## Plasmodium falciparum PF3D7_1345800, Uncharacterized protein

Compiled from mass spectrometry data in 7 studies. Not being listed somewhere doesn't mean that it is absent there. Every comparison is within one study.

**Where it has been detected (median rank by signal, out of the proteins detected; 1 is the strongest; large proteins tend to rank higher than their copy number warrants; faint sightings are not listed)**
  gametocytes: rank 1300 of 3300 (2 studies, 880 to 1600)
  cultured cells: rank 1500 of 3800 (2 studies, 1100 to 1800)
  stage V gametocytes: rank 1200 of 2300 (1 study)
  asexual blood stage (Plasmodium falciparum with Homo sapiens): rank 2100 of 5900 (1 study)
  cultured cells (Plasmodium falciparum with Homo sapiens): rank 1500 of 2600 (1 study)

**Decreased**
  Plasmodium falciparum IGP2 gametocytes in cultured human red blood cells | DPL deletion vs wild type, day 12 | 1.7-fold (n=4)

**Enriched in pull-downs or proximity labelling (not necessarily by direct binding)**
  streptavidin pull-downs from schizont-stage Plasmodium falciparum NF54 parasites cultured in human erythrocytes | PfSAMS-GFP-BirA pull-down vs wild-type NF54 control pull-down | quantified only in PfSAMS BioID (n=3)